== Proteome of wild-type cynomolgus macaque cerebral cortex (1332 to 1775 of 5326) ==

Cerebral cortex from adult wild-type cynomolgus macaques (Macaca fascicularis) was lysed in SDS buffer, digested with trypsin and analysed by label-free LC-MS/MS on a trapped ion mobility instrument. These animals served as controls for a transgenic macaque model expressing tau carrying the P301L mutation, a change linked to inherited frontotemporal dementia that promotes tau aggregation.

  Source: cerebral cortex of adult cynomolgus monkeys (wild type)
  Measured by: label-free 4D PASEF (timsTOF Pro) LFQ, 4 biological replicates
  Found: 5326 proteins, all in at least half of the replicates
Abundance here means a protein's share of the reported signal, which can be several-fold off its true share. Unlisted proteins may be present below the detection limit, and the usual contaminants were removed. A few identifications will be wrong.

Rank	Gene name	Name	Abundance (ppm)	Seen in
1332	PSMD13	26S proteasome non-ATPase regulatory subunit 13	89	4/4
1333	EGM_05532	Triokinase/FMN cyclase	89	4/4
1334	NCKIPSD	NCK interacting protein with SH3 domain	89	4/4
1335	RAB3GAP2	RAB3 GTPase activating non-catalytic protein subunit 2	89	4/4
1336	EGM_06022	Protein phosphatase methylesterase 1	89	4/4
1337	NT5DC3	5-nucleotidase domain containing 3	89	4/4
1338	SF3B1	Splicing factor 3b subunit 1	89	4/4
1339	EGM_02423	BMERB domain-containing protein	89	4/4
1340	SHANK2	SH3 and multiple ankyrin repeat domains 2	89	4/4
1341	ARL6IP5	PRA1 family protein 3	89	4/4
1342	TPD52	Tumor protein D52	88	4/4
1343	DLGAP1	DLG associated protein 1	88	4/4
1344	A0A2K5U4U7	40S ribosomal protein S27	88	4/4
1345	EGM_10492	SLIT-ROBO Rho GTPase-activating protein 3	88	4/4
1346	EGM_18322	ADP-ribosylation factor-like protein 3	88	4/4
1347	NOP56	Nucleolar protein 56	88	4/4
1348	TFG	Macaca fascicularis brain cDNA clone: QorA-12220, similar to human TRK-fused gene (TFG), mRNA, RefSeq: NM_006070.3	88	4/4
1349	TOLLIP	Macaca fascicularis brain cDNA clone: QtrA-18709, similar to human toll interacting protein (TOLLIP), mRNA, RefSeq: NM_019009.2	88	4/4
1350	EGM_08131	Protein tweety homolog	88	4/4
1351	MAT2B	Methionine adenosyltransferase 2 subunit beta	88	4/4
1352	PPP1R12A	Protein phosphatase 1 regulatory subunit	88	4/4
1353	SNTA1	Syntrophin alpha 1	87	4/4
1354	SLK	non-specific serine/threonine protein kinase	87	4/4
1355	ATXN10	Ataxin-10	87	4/4
1356	EGM_13724	Ras-related protein Rab-23	87	4/4
1357	OSBP	Oxysterol-binding protein	87	4/4
1358	PPP1R9A	Protein phosphatase 1 regulatory subunit 9A	87	4/4
1359	ARHGAP26	Rho GTPase-activating protein 26	87	4/4
1360	MARK3	non-specific serine/threonine protein kinase	87	4/4
1361	RPL13	60S ribosomal protein L13	87	4/4
1362	TXNRD2	thioredoxin-disulfide reductase	87	4/4
1363	BLVRA	Biliverdin reductase A	86	4/4
1364	EGM_06439	Ig-like domain-containing protein	86	4/4
1365	TOMM40	Translocase of outer mitochondrial membrane 40	86	4/4
1366	GRIN1	Glutamate receptor	86	4/4
1367	CSNK2A2	Casein kinase 2 alpha 2	86	4/4
1368	EGM_00278	Multifunctional fusion protein	86	4/4
1369	EGM_00842	BTB/POZ domain-containing protein	86	4/4
1370	G7PAU2	28S ribosomal protein S36, mitochondrial	86	4/4
1371	FSD1	Fibronectin type III and SPRY domain-containing protein 1	86	4/4
1372	TOMM22	Mitochondrial import receptor subunit TOM22 homolog	86	4/4
1373	PPT1	Palmitoyl-protein thioesterase 1	86	4/4
1374	PEPD	Peptidase D	86	4/4
1375	EGM_08086	PCI domain-containing protein	85	4/4
1376	AIMP1	Aminoacyl tRNA synthetase complex interacting multifunctional protein 1	85	4/4
1377	VPS16	Vacuolar protein sorting-associated protein 16 homolog	85	4/4
1378	RPL19	Large ribosomal subunit protein eL19	84	4/4
1379	PDCD6	EF-hand domain-containing protein	84	4/4
1380	SPTB	Spectrin beta chain	84	4/4
1381	ARHGAP35	Rho GTPase activating protein 35	84	4/4
1382	ANXA4	Annexin	84	4/4
1383	ITPKA	Kinase	84	4/4
1384	RAD21L1	RAD21 cohesin complex component like 1	84	4/4
1385	ACAA1	3-ketoacyl-CoA thiolase, peroxisomal	84	4/4
1386	EGM_13815	Acylphosphatase	84	4/4
1387	AP3M2	AP-3 complex subunit mu-2	83	4/4
1388	RPSA	Small ribosomal subunit protein uS2	83	4/4
1389	ECPAS	Ecm29 proteasome adaptor and scaffold	83	4/4
1390	MAPK10	Stress-activated protein kinase JNK	83	4/4
1391	EGM_06619	Nucleoporin Nup188 N-terminal domain-containing protein	83	4/4
1392	MARK1	non-specific serine/threonine protein kinase	83	4/4
1393	EGM_02120	Uncharacterized protein	83	4/4
1394	LRRC7	Leucine rich repeat containing 7	83	4/4
1395	ATP9A	Phospholipid-transporting ATPase	83	4/4
1396	ANKFY1	Ankyrin repeat and FYVE domain containing 1	83	4/4
1397	EGM_18677	Dynein light chain Tctex-type 3	83	4/4
1398	CADM1	Cell adhesion molecule 1	83	4/4
1399	EGM_05493	Scaffold-attachment factor A2	82	4/4
1400	GMFB	Glia maturation factor	82	4/4
1401	MCAM	Melanoma cell adhesion molecule	82	4/4
1402	EGM_14871	Sorbin and SH3 domain-containing protein 2	82	4/4
1403	RPL15	Large ribosomal subunit protein eL15	82	4/4
1404	EGM_17687	Elongation factor 1-delta	82	4/4
1405	EIF3L	Eukaryotic translation initiation factor 3 subunit L	82	4/4
1406	EGM_09712	40S ribosomal protein S16	82	4/4
1407	WDFY1	WD repeat and FYVE domain containing 1	82	4/4
1408	NRN1	Macaca fascicularis brain cDNA clone: QmoA-10580, similar to human neuritin 1 (NRN1), mRNA, RefSeq: NM_016588.2	82	4/4
1409	PDE1A	Phosphodiesterase	81	4/4
1410	PRXL2A	Macaca fascicularis brain cDNA clone: QorA-13308, similar to human hypothetical protein MGC4248 (MGC4248), mRNA, RefSeq: NM_032333.2	81	4/4
1411	GBF1	Golgi brefeldin A resistant guanine nucleotide exchange factor 1	81	4/4
1412	ARF6	ADP ribosylation factor 6	81	4/4
1413	EGM_08309	protein-ribulosamine 3-kinase	81	4/4
1414	MFF	Mitochondrial fission factor	81	4/4
1415	VTA1	Vesicle trafficking 1	81	4/4
1416	LRRC57	Leucine rich repeat containing 57	81	4/4
1417	RAPGEF2	Rap guanine nucleotide exchange factor 2	81	4/4
1418	LGI1	Leucine rich glioma inactivated 1	81	4/4
1419	TOM1	Target of myb1 membrane trafficking protein	81	4/4
1420	HIP1R	Huntingtin interacting protein 1 related	81	4/4
1421	EGM_11233	Protein phosphatase inhibitor 2	81	4/4
1422	BRK1	BRICK1 subunit of SCAR/WAVE actin nucleating complex	80	4/4
1423	KIAA0513	KIAA0513	80	4/4
1424	A0A2K5UDR7	Endoplasmic reticulum resident protein 29	80	4/4
1425	TSN	Translin	80	4/4
1426	GRPEL1	GrpE protein homolog	80	4/4
1427	DNAJB6	DnaJ homolog subfamily B member 6	80	4/4
1428	GNAI3	G protein subunit alpha i3	80	4/4
1429	EGM_09124	Perilipin	80	4/4
1430	AP1G1	AP-1 complex subunit gamma	80	4/4
1431	PLCD1	Phosphoinositide phospholipase C	80	4/4
1432	PSMC6	Proteasome 26S subunit, ATPase 6	80	4/4
1433	EGM_09058	Thimet oligopeptidase	80	4/4
1434	EGM_11898	NAD(P)H dehydrogenase [quinone] 1	80	4/4
1435	CDKL5	Cyclin dependent kinase like 5	79	4/4
1436	I7G9Z7	Macaca fascicularis brain cDNA clone: QtrA-18591, similar to human protein tyrosine phosphatase, non-receptor typesubstrate 1 (PTPNS1), mRNA, RefSeq: NM_080792.1	79	4/4
1437	EGM_00394	t-SNARE coiled-coil homology domain-containing protein	79	4/4
1438	FYN	Tyrosine-protein kinase	79	4/4
1439	FARSB	Phenylalanine--tRNA ligase beta subunit	79	4/4
1440	EGM_08274	39S ribosomal protein L12, mitochondrial	79	4/4
1441	EGM_03752	Vacuolar protein sorting-associated protein 29	79	4/4
1442	EGM_00657	CXXC motif containing zinc binding protein	79	4/4
1443	EGM_21020	Protein linking IAP with cytoskeleton 1	79	4/4
1444	STXBP5L	Syntaxin binding protein 5L	79	4/4
1445	EGM_02194	Kinesin-like protein	79	4/4
1446	EGM_17707	5-oxoprolinase	78	4/4
1447	G7PKP5	ATP synthase subunit f, mitochondrial	78	4/4
1448	PCDH1	Protocadherin 1	78	4/4
1449	TTC7B	Tetratricopeptide repeat domain 7B	78	4/4
1450	ASAP1	ArfGAP with SH3 domain, ankyrin repeat and PH domain 1	78	4/4
1451	RPS6KA2	Ribosomal protein S6 kinase	78	4/4
1452	SLC24A2	Solute carrier family 24 member 2	78	4/4
1453	EGM_18350	Xaa-Pro aminopeptidase 1	78	4/4
1454	EGM_07103	Vacuolar protein sorting-associated protein 13A	78	4/4
1455	EGM_11945	Golgi apparatus protein 1	78	4/4
1456	VCPIP1	ubiquitinyl hydrolase 1	78	4/4
1457	EGM_02913	Parathymosin	78	4/4
1458	EGM_04852	Galectin	77	4/4
1459	RPL30	Large ribosomal subunit protein eL30	77	4/4
1460	EGM_19002	Heterogeneous nuclear ribonucleoprotein H2	77	4/4
1461	ERO1A	Endoplasmic reticulum oxidoreductase 1 alpha	77	4/4
1462	EGM_08862	40S ribosomal protein S25	77	4/4
1463	SCG3	Secretogranin-3	77	4/4
1464	TJP2	Tight junction protein 2	77	4/4
1465	STK32C	Serine/threonine kinase 32C	77	4/4
1466	EGM_15604	ENTH domain-containing protein	77	4/4
1467	EGM_02501	Ig-like domain-containing protein	77	4/4
1468	ERH	Enhancer of rudimentary homolog	77	4/4
1469	GMPS	GMP synthase (glutamine-hydrolyzing)	77	4/4
1470	CYTH2	Cytohesin 2	76	4/4
1471	A0A2K5UA05	Brain cDNA, clone: QccE-19802, similar to human propionyl Coenzyme A carboxylase, beta polypeptide(PCCB)	76	4/4
1472	BLMH	Bleomycin hydrolase	76	4/4
1473	EIF3B	Eukaryotic translation initiation factor 3 subunit B	76	4/4
1474	HIP1	Huntingtin interacting protein 1	76	4/4
1475	EGM_11890	vesicle-fusing ATPase	76	4/4
1476	HINT3	Histidine triad nucleotide binding protein 3	76	4/4
1477	GABBR1	Gamma-aminobutyric acid type B receptor subunit 1	75	4/4
1478	SLC1A4	Amino acid transporter	75	4/4
1479	EGM_13776	Cell cycle control protein	75	4/4
1480	A0A2K5TPD0	EF-hand domain-containing protein	75	4/4
1481	CENPV	Centromere protein V	75	4/4
1482	MMUT	Methylmalonyl-CoA mutase, mitochondrial	75	4/4
1483	A0A2K5WJJ6	Thymopoietin	75	4/4
1484	RBBP4	RB binding protein 4, chromatin remodeling factor	74	4/4
1485	DNAJB11	DnaJ heat shock protein family (Hsp40) member B11	74	4/4
1486	RUVBL1	RuvB-like helicase	74	4/4
1487	RAB11FIP5	RAB11 family interacting protein 5	74	4/4
1488	MAP1A	Microtubule associated protein 1A	74	4/4
1489	VPS53	Vacuolar protein sorting-associated protein 53 homolog	74	4/4
1490	MPP2	MAGUK p55 scaffold protein 2	74	4/4
1491	EGM_06896	Ciliary neurotrophic factor receptor subunit alpha	74	4/4
1492	ROGDI	Protein rogdi homolog	73	4/4
1493	I7G299	Macaca fascicularis brain cDNA clone: QbsB-10843, similar to human ribosomal protein S10 (RPS10), mRNA, RefSeq: NM_001014.2	73	4/4
1494	PLCL1	Phosphoinositide phospholipase C	73	4/4
1495	SUCLG2	Succinate--CoA ligase	73	4/4
1496	EFR3B	EFR3 homolog B	73	4/4
1497	CLIP1	CAP-Gly domain containing linker protein 1	73	4/4
1498	NEDD4L	HECT-type E3 ubiquitin transferase	73	4/4
1499	AKR7A2	Aldo-keto reductase family 7 member A2	73	4/4
1500	UBAP2L	Ubiquitin associated protein 2 like	73	4/4
1501	A1	CDS	73	4/4
1502	DENR	Density-regulated protein	72	4/4
1503	EXOC1	Exocyst complex component 1	72	4/4
1504	BCLAF1	BCL2 associated transcription factor 1	72	4/4
1505	EGM_15200	Ras-specific guanine nucleotide-releasing factor 2	72	4/4
1506	EGM_18125	RRM domain-containing protein	72	4/4
1507	RANBP1	RAN binding protein 1	72	4/4
1508	STAMBP	STAM binding protein	72	4/4
1509	SH3GL1	SH3 domain containing GRB2 like 1, endophilin A2	72	4/4
1510	EGM_16999	Inverted formin-2	72	4/4
1511	HOOK3	Hook microtubule tethering protein 3	72	4/4
1512	EGM_15489	Glucosamine-6-phosphate isomerase	71	4/4
1513	RABGAP1	RAB GTPase activating protein 1	71	4/4
1514	EXOC5	Exocyst complex component 5	71	4/4
1515	PPP1CB	Serine/threonine-protein phosphatase	71	4/4
1516	EGM_15583	HTH La-type RNA-binding domain-containing protein	71	4/4
1517	EGM_09958	RuvB-like helicase	71	4/4
1518	SCG2	Secretogranin-2	71	4/4
1519	EGM_20058	Isovaleryl-CoA dehydrogenase, mitochondrial	71	4/4
1520	SERPINB6	Serpin B6	71	4/4
1521	PAICS	Bifunctional phosphoribosylaminoimidazole carboxylase/phosphoribosylaminoimidazole succinocarboxamide synthetase	71	4/4
1522	EGM_10633	Dedicator of cytokinesis protein 3	71	4/4
1523	WDR48	WD repeat-containing protein 48	71	4/4
1524	SPAG9	Sperm associated antigen 9	71	4/4
1525	AK4	Adenylate kinase 4, mitochondrial	70	4/4
1526	OGA	O-GlcNAcase	70	4/4
1527	DCTN4	Dynactin subunit 4	70	4/4
1528	GMPR2	GMP reductase	70	4/4
1529	RANGAP1	Ran GTPase activating protein 1	70	4/4
1530	TOPORS	NADH dehydrogenase [ubiquinone] 1 beta subcomplex subunit 6	70	4/4
1531	DDX5	Probable ATP-dependent RNA helicase DDX5	70	4/4
1532	SNX5	Sorting nexin	70	4/4
1533	A0A2K5UV80	calcium/calmodulin-dependent protein kinase	70	4/4
1534	EGM_11605	Rab GTPase-binding effector protein 2	70	4/4
1535	RARS1	Arginine--tRNA ligase, cytoplasmic	70	4/4
1536	TANC2	Tetratricopeptide repeat, ankyrin repeat and coiled-coil containing 2	69	4/4
1537	TNIK	TRAF2 and NCK interacting kinase	69	4/4
1538	ACSL3	Acyl-CoA synthetase long chain family member 3	69	4/4
1539	DLGAP3	DLG associated protein 3	69	4/4
1540	G6PD	Glucose-6-phosphate 1-dehydrogenase	69	4/4
1541	PALM2AKAP2	PALM2 and AKAP2 fusion	69	4/4
1542	CRK	CRK proto-oncogene, adaptor protein	69	4/4
1543	EGM_14741	Serine/threonine-protein kinase DCLK2	69	4/4
1544	CHGA	Chromogranin A	69	4/4
1545	NUTF2	Nuclear transport factor 2	69	4/4
1546	OSBPL8	Oxysterol-binding protein	69	4/4
1547	VPS26A	Macaca fascicularis brain cDNA clone: QflA-17517, similar to human vacuolar protein sorting 26 (yeast) (VPS26), mRNA, RefSeq: NM_004896.2	69	4/4
1548	EGM_04793	Protein phosphatase 1 regulatory subunit 21	68	4/4
1549	EGM_05253	Transforming protein p21	68	4/4
1550	SYNPR	Synaptoporin	68	4/4
1551	UGGT1	UDP-glucose glycoprotein glucosyltransferase 1	68	4/4
1552	PSIP1	PC4 and SFRS1 interacting protein 1	68	4/4
1553	EGM_14030	Laminin subunit alpha-2	68	4/4
1554	GRHPR	Glyoxylate and hydroxypyruvate reductase	68	4/4
1555	DOCK4	Dedicator of cytokinesis 4	68	4/4
1556	SYT7	Synaptotagmin 7	68	4/4
1557	EGM_09451	non-specific serine/threonine protein kinase	67	4/4
1558	EGM_11512	40S ribosomal protein S15a	67	4/4
1559	IQGAP1	IQ motif containing GTPase activating protein 1	67	4/4
1560	EGM_10585	Glucose-methanol-choline oxidoreductase N-terminal domain-containing protein	67	4/4
1561	RPL10	Large ribosomal subunit protein uL16	67	4/4
1562	ARPP19	Macaca fascicularis brain cDNA clone: QflA-15023, similar to human cyclic AMP phosphoprotein, 19 kD (ARPP-19), mRNA, RefSeq: NM_006628.2	67	4/4
1563	I7G2A8	protein-ribulosamine 3-kinase	67	4/4
1564	HMGCS1	Hydroxymethylglutaryl-CoA synthase	67	4/4
1565	SCCPDH	Saccharopine dehydrogenase (putative)	67	4/4
1566	EGM_15149	Protein FAM169A	67	4/4
1567	PEDS1	Plasmanylethanolamine desaturase 1	67	4/4
1568	ACADM	Medium-chain specific acyl-CoA dehydrogenase, mitochondrial	67	4/4
1569	ERGIC1	Endoplasmic reticulum-Golgi intermediate compartment protein	67	4/4
1570	EGM_12718	Ankyrin repeat and MYND domain-containing protein 2	67	4/4
1571	NGEF	Neuronal guanine nucleotide exchange factor	66	4/4
1572	GRIN2B	Glutamate receptor	66	4/4
1573	SLC17A6	Solute carrier family 17 member 6	66	4/4
1574	STUB1	STIP1 homology and U-box containing protein 1	66	4/4
1575	PGAM5	PGAM family member 5, mitochondrial serine/threonine protein phosphatase	66	4/4
1576	GNB4	G protein subunit beta 4	66	4/4
1577	HSD17B11	Estradiol 17-beta-dehydrogenase 11	66	4/4
1578	UBLCP1	Ubiquitin-like domain-containing CTD phosphatase 1	66	4/4
1579	TMEM65	Transmembrane protein 65	66	4/4
1580	CCDC32	Coiled-coil domain containing 32	66	3/4
1581	KIAA1191	Putative monooxygenase p33MONOX	66	4/4
1582	EGM_05788	Oxidoreductase HTATIP2	66	4/4
1583	EGM_15416	RRM domain-containing protein	66	4/4
1584	EGM_09319	Karyopherin beta-2b	66	4/4
1585	EGM_17040	Disks large-associated protein 2	66	4/4
1586	EGM_00926	Potassium voltage-gated channel subfamily A member 2	65	4/4
1587	LAMP2	Lysosomal associated membrane protein 2	65	4/4
1588	NPLOC4	NPL4 homolog, ubiquitin recognition factor	65	4/4
1589	A0A2K5UVG7	Reticulon	65	4/4
1590	A0A7N9D1I1	Histamine N-methyltransferase	65	4/4
1591	NDUFB3	NADH dehydrogenase [ubiquinone] 1 beta subcomplex subunit 3	65	4/4
1592	EPB41L3	Erythrocyte membrane protein band 4.1 like 3	65	4/4
1593	PRMT1	type I protein arginine methyltransferase	65	4/4
1594	EXOC8	Exocyst complex component 8	65	4/4
1595	FBXL16	F-box and leucine rich repeat protein 16	64	4/4
1596	EGM_00405	ATP synthase F1 subunit epsilon	64	4/4
1597	KIAA1549L	KIAA1549 like	64	4/4
1598	SGTB	Small glutamine rich tetratricopeptide repeat co-chaperone beta	64	4/4
1599	EGM_01770	Adenylosuccinate synthetase	64	4/4
1600	EGM_21263	Exocyst complex component 3	64	4/4
1601	EGM_19661	G protein-coupled receptor kinase	64	4/4
1602	G7PVD6	Jupiter microtubule associated homolog 1	64	4/4
1603	FECH	Ferrochelatase	64	4/4
1604	EGM_12847	MARVEL domain-containing protein	64	4/4
1605	CPPED1	Serine/threonine-protein phosphatase CPPED1	64	4/4
1606	RPL32	Large ribosomal subunit protein eL32	64	4/4
1607	ARHGAP5	Rho GTPase activating protein 5	64	4/4
1608	G7NVC5	Uncharacterized protein	63	4/4
1609	EGM_09436	6-phosphogluconolactonase	63	4/4
1610	HAPLN4	Hyaluronan and proteoglycan link protein 4	63	4/4
1611	EGM_08582	Chondrocyte-derived ezrin-like protein	63	4/4
1612	G7Q3B9	Transcription elongation factor A protein-like 3	63	4/4
1613	CCDC6	Coiled-coil domain containing 6	63	4/4
1614	PTP4A2	Protein tyrosine phosphatase 4A2	63	4/4
1615	PFDN5	Prefoldin subunit 5	63	4/4
1616	WNK1	non-specific serine/threonine protein kinase	63	4/4
1617	FKBP8	peptidylprolyl isomerase	63	4/4
1618	EGM_07288	Proteasome subunit beta	63	4/4
1619	GAPVD1	GTPase activating protein and VPS9 domains 1	63	4/4
1620	ARCN1	Coatomer subunit delta	63	4/4
1621	EGM_01117	S100/CaBP-9k-type calcium binding subdomain domain-containing protein	62	4/4
1622	EGM_02893	Putative fructose-2,6-bisphosphatase TIGAR	62	4/4
1623	PKP4	Plakophilin 4	62	4/4
1624	NADK2	NAD kinase 2, mitochondrial	62	4/4
1625	GOLM1	Golgi membrane protein 1	62	4/4
1626	TMED10	Transmembrane p24 trafficking protein 10	62	4/4
1627	ADAM10	ADAM metallopeptidase domain 10	62	4/4
1628	INPP4A	phosphatidylinositol-3,4-bisphosphate 4-phosphatase	62	4/4
1629	NEO1	Neogenin 1	62	4/4
1630	HECTD4	HECT domain E3 ubiquitin protein ligase 4	62	4/4
1631	NCOA7	Nuclear receptor coactivator 7	62	4/4
1632	RBM14	RNA binding motif protein 14	62	4/4
1633	CYB5A	Cytochrome b5 type A	62	4/4
1634	TRIM28	Tripartite motif containing 28	62	4/4
1635	PLD3	5'-3' exonuclease PLD3	62	4/4
1636	CCDC88A	Coiled-coil domain containing 88A	62	4/4
1637	TP53BP1	Tumor protein p53 binding protein 1	62	4/4
1638	UBA3	NEDD8-activating enzyme E1 catalytic subunit	62	4/4
1639	PRPF8	Pre-mRNA processing factor 8	62	4/4
1640	A0A2K5U8K6	non-specific serine/threonine protein kinase	62	4/4
1641	GGH	folate gamma-glutamyl hydrolase	61	4/4
1642	ARFGEF3	ARFGEF family member 3	61	4/4
1643	G7P686	Small ribosomal subunit protein eS17	61	4/4
1644	STRN	Striatin	61	4/4
1645	SNX4	Sorting nexin 4	61	4/4
1646	TXNDC17	Thioredoxin domain-containing protein 17	61	4/4
1647	EGM_18620	Peroxiredoxin-4	61	4/4
1648	FAF2	Fas associated factor family member 2	61	4/4
1649	EGM_04289	Bifunctional purine biosynthesis protein ATIC	61	4/4
1650	HERC4	HECT and RLD domain containing E3 ubiquitin protein ligase 4	61	4/4
1651	ITGB1	Integrin beta	61	4/4
1652	PSMD9	26S proteasome non-ATPase regulatory subunit 9	61	4/4
1653	EHD1	EH domain containing 1	61	4/4
1654	PPM1E	Protein phosphatase, Mg2+/Mn2+ dependent 1E	61	4/4
1655	AASDHPPT	L-aminoadipate-semialdehyde dehydrogenase-phosphopantetheinyl transferase	61	4/4
1656	EGM_19849	J domain-containing protein	61	4/4
1657	TMEM205	Transmembrane protein 205	61	4/4
1658	RPN2	Dolichyl-diphosphooligosaccharide--protein glycosyltransferase subunit 2	60	4/4
1659	EGM_11800	ADP-ribosylation factor-like protein 6-interacting protein 1	60	4/4
1660	GNA14	G protein subunit alpha 14	60	4/4
1661	EGM_09331	Phenylalanine--tRNA ligase alpha subunit	60	4/4
1662	CSPG5	Chondroitin sulfate proteoglycan 5	60	4/4
1663	PRPF19	Pre-mRNA-processing factor 19	60	4/4
1664	A0A2K5U351	AAA+ ATPase domain-containing protein	60	4/4
1665	NAE1	NEDD8-activating enzyme E1 regulatory subunit	60	4/4
1666	EGM_12552	Synaptobrevin-like protein YKT6	60	4/4
1667	ELAVL3	ELAV-like protein	60	4/4
1668	ARL8A	ADP ribosylation factor like GTPase 8A	60	4/4
1669	DPP3	Dipeptidyl peptidase 3	60	4/4
1670	SF3A1	Splicing factor 3a subunit 1	60	4/4
1671	G8F5U1	Brain cDNA, clone: QccE-16084, similar to human endothelin type b receptor-like protein 2 (ET(B)R-LP-2),mRNA, RefSeq: NM_004767.2	60	4/4
1672	ETFDH	Electron transfer flavoprotein-ubiquinone oxidoreductase	60	4/4
1673	FKBP2	peptidylprolyl isomerase	60	4/4
1674	ADGRL3	Adhesion G protein-coupled receptor L3	60	4/4
1675	BDH1	3-hydroxybutyrate dehydrogenase 1	59	4/4
1676	EGM_16746	Eukaryotic translation initiation factor 2 subunit 1	59	4/4
1677	MRTFB	Myocardin related transcription factor B	59	4/4
1678	EGM_09356	Adhesion G protein-coupled receptor L1	59	4/4
1679	SNX12	Sorting nexin 12	59	4/4
1680	ACACA	Acetyl-CoA carboxylase 1	59	4/4
1681	POR	NADPH--cytochrome P450 reductase	59	4/4
1682	FAM98B	Family with sequence similarity 98 member B	59	4/4
1683	PRAF2	PRA1 family protein 2	59	4/4
1684	EGM_20043	non-specific serine/threonine protein kinase	59	4/4
1685	STOM	Stomatin	59	4/4
1686	EGM_06623	Aminotransferase class I/classII domain-containing protein	59	4/4
1687	LARS1	leucine--tRNA ligase	59	4/4
1688	STK24	Serine/threonine kinase 24	59	4/4
1689	RO60	Ro60, Y RNA binding protein	59	4/4
1690	JAKMIP3	Janus kinase and microtubule interacting protein 3	59	4/4
1691	A0A2K5X0C4	Prolactin regulatory element-binding protein	59	4/4
1692	EGM_14212	Wolframin	59	4/4
1693	SNX2	Sorting nexin-2	59	4/4
1694	EGM_06264	Transgelin	59	4/4
1695	ATP1B3	Sodium/potassium-transporting ATPase subunit beta	58	4/4
1696	EGM_20966	Upf1 domain-containing protein	58	4/4
1697	UBXN1	UBX domain protein 1	58	4/4
1698	DIRAS2	GTP-binding protein Di-Ras2	58	4/4
1699	ESYT2	Extended synaptotagmin 2	58	4/4
1700	EGM_11928	Calretinin	58	4/4
1701	EGM_07831	Large ribosomal subunit protein uL14	58	4/4
1702	FUBP1	Far upstream element binding protein 1	58	4/4
1703	RASGRF1	Ras protein specific guanine nucleotide releasing factor 1	58	4/4
1704	OLFM1	Olfactomedin 1	58	4/4
1705	EIF1	Eukaryotic translation initiation factor 1	58	4/4
1706	DOCK9	Dedicator of cytokinesis 9	58	4/4
1707	HARS1	histidine--tRNA ligase	58	4/4
1708	PMPCA	Peptidase, mitochondrial processing subunit alpha	58	4/4
1709	UNC13A	Unc-13 homolog A	58	4/4
1710	EGM_12617	Protein ced-12-like protein	58	4/4
1711	TMX3	Thioredoxin related transmembrane protein 3	58	4/4
1712	EGM_12965	Rhodanese domain-containing protein	58	4/4
1713	FAM131B	Family with sequence similarity 131 member B	57	4/4
1714	EGM_14633	calcium/calmodulin-dependent protein kinase	57	4/4
1715	PLXNA2	Plexin A2	57	4/4
1716	DYSF	Dysferlin	57	4/4
1717	EGM_11431	NmrA-like family domain-containing protein 1	57	4/4
1718	I7G8Y4	Macaca fascicularis brain cDNA clone: QmoA-12426, similar to human neurofilament 3 (150kDa medium) (NEF3), mRNA, RefSeq: NM_005382.1	57	3/4
1719	RPS6	Small ribosomal subunit protein eS6	57	4/4
1720	HINT2	Histidine triad nucleotide binding protein 2	57	4/4
1721	I7G7D3	Macaca fascicularis brain cDNA clone: QflA-22502, similar to human caldesmon 1 (CALD1), transcript variant 5, mRNA, RefSeq: NM_033140.2	57	4/4
1722	AVL9	AVL9 cell migration associated	57	4/4
1723	DYNLL1	Dynein light chain 1, cytoplasmic	57	4/4
1724	RIMS1	Regulating synaptic membrane exocytosis 1	57	4/4
1725	EGM_11350	Tuberous sclerosis 2 protein	57	4/4
1726	EGM_12848	Nicotinamide phosphoribosyltransferase	57	4/4
1727	MTOR	Serine/threonine-protein kinase mTOR	57	4/4
1728	C1orf198	Chromosome 1 open reading frame 198	56	4/4
1729	BBOX1	gamma-butyrobetaine dioxygenase	56	4/4
1730	NMT1	Glycylpeptide N-tetradecanoyltransferase	56	4/4
1731	EGM_16134	Semaphorin-L	56	4/4
1732	EIF4G2	Eukaryotic translation initiation factor 4 gamma 2	56	4/4
1733	SRR	L-serine ammonia-lyase	56	4/4
1734	SH3BGRL	Adapter SH3BGRL	56	4/4
1735	EGM_14316	LIM zinc-binding domain-containing protein	56	4/4
1736	NDUFB7	NADH dehydrogenase [ubiquinone] 1 beta subcomplex subunit 7	56	4/4
1737	EGM_05092	E3 SUMO-protein ligase RanBP2	56	4/4
1738	EGM_07306	Rabaptin-5	56	4/4
1739	FNBP1	Formin binding protein 1	56	4/4
1740	DNM1L	Dynamin 1 like	56	4/4
1741	A0A7N9D0K8	Macaca fascicularis brain cDNA clone: QbsB-10480, similar to human golgi reassembly stacking protein 2, 55kDa (GORASP2), mRNA, RefSeq: NM_015530.3	56	4/4
1742	DOC2A	Double C2 domain alpha	56	4/4
1743	SLC32A1	Vesicular inhibitory amino acid transporter	56	4/4
1744	RPL36A	Ribosomal protein L36a	56	4/4
1745	EGM_06648	Proteasome subunit beta	56	4/4
1746	EGM_12129	1-acyl-sn-glycerol-3-phosphate acyltransferase gamma	56	4/4
1747	IAH1	Isoamyl acetate-hydrolyzing esterase 1 homolog	55	4/4
1748	EGM_08865	Malic enzyme	55	4/4
1749	EGM_19485	Secretory carrier-associated membrane protein	55	4/4
1750	RPS21	40S ribosomal protein S21	55	4/4
1751	CAB39L	Calcium binding protein 39 like	55	4/4
1752	G7NV64	Farnesyl pyrophosphate synthase	55	4/4
1753	EGM_19146	Malignant T cell-amplified sequence 1	55	4/4
1754	EGM_16382	Ras-related protein Rab-2B	55	4/4
1755	GUK1	guanylate kinase	55	4/4
1756	EGM_06443	Isobutyryl-CoA dehydrogenase, mitochondrial	55	4/4
1757	COPG1	Coatomer subunit gamma	55	4/4
1758	DUS4L	B-cell receptor-associated protein	55	4/4
1759	TRAPPC3	Trafficking protein particle complex subunit	55	4/4
1760	MYH11	Myosin heavy chain 11	55	4/4
1761	EIPR1	EARP and GARP complex-interacting protein 1	55	4/4
1762	RAB4B	Ras-related protein Rab-4	55	4/4
1763	EGM_07034	Adenylate kinase 8	55	4/4
1764	EGM_02912	Myelodysplasia-myeloid leukemia factor 2	55	4/4
1765	EGM_04517	Low molecular weight phosphotyrosine protein phosphatase	54	4/4
1766	SRPK2	SRSF protein kinase 2	54	4/4
1767	RAD23B	UV excision repair protein RAD23	54	4/4
1768	EGM_11622	Major vault protein	54	4/4
1769	EPHX2	Epoxide hydrolase 2	54	4/4
1770	PLXNB2	Plexin B2	54	4/4
1771	EGM_16983	Eukaryotic translation initiation factor 5	54	4/4
1772	Q4R4L6	Brain cDNA, clone: QflA-12673, similar to human scaffold attachment factor B (SAFB)	54	4/4
1773	ASL	Argininosuccinate lyase	54	4/4
1774	A0A2K5U0M4	Protein SET	54	4/4
1775	EGM_00035	Dystroglycan 1	54	4/4